## uvrD – DNA helicase II, Escherichia coli

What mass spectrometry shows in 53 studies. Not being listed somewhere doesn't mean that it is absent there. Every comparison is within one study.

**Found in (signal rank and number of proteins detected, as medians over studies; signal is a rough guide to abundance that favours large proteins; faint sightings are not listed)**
* cultured cells (Escherichia coli with Escherichia virus T7): no. 660 of 2700 (1 study)
* cultured cells (Escherichia coli with Escherichia phage hildybeyeler): no. 810 of 2400 (1 study)
* cultured cells (Escherichia coli with Piromyces finnis): no. 710 of 1600 (1 study)
* cultured cells: no. 900 of 2000 (47 studies, middle half 690 to 1100)
* biofilm: no. 1200 of 2100 (2 studies, 880 to 1500)

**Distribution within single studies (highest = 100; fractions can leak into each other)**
* fractions of cultured cells: membrane vesicles, gradient fraction 11 100, membrane vesicles 93, membrane vesicles, gradient fraction 8 91, membrane vesicles, gradient fraction 10 82, down to membrane vesicles, gradient fraction 3 57

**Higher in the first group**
* Escherichia coli ATCC 25922 grown to early stationary phase in Mueller-Hinton broth; nitroxoline-resistant mutant M10 vs wild type: 1.5x (n=4)
* Escherichia coli K-12 MG1655 cultures; 5x rnpA49 amplification vs rnpA49 parent, both at 30 C: 1.3x (n=2)
* Escherichia coli K-12 MG1655 cultures; 5x rnpA49 amplification vs rnpA49 parent, both at 40 C: 1.5x (n=2)
* Escherichia coli ATCC 25922 cells grown in LB to early stationary phase; corramycin (0.125x MIC) vs DMSO: 2.8x (n=4)

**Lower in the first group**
* Escherichia coli W3110 Δrha cells carrying a rhamnose-inducible expression vector, grown in LB; periplasmic hGH production (DsbA signal peptide) vs empty vector: 1.6x (n=3)
* Escherichia coli W3110 Δrha cells carrying a rhamnose-inducible expression vector, grown in LB; periplasmic hGH production (OmpA signal peptide) vs empty vector: 1.9x (n=3)
* Escherichia coli W3110 Δrha cells carrying a rhamnose-inducible expression vector, grown in LB; periplasmic hGH production (PhoA signal peptide) vs empty vector: 2.4x (n=3)
* Escherichia coli ATCC 25922 cultures in LB medium; recA deletion vs wild type, both treated with ciprofloxacin: 1.8x (n=6)
* Escherichia coli clinical isolate FI10 cultures in LB medium; recA deletion vs wild type, both treated with ciprofloxacin: 3.3x (n=6)
* Escherichia coli clinical isolate FI14 cultures in LB medium; recA deletion vs wild type, both treated with ciprofloxacin: 3.3x (n=6)

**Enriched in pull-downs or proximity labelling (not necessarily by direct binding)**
* anti-FLAG pull-downs from formaldehyde-crosslinked Escherichia coli MG1655 cultures; RpoC-3xFLAG pull-down vs no-FLAG control pull-down: 3.3x (n=3)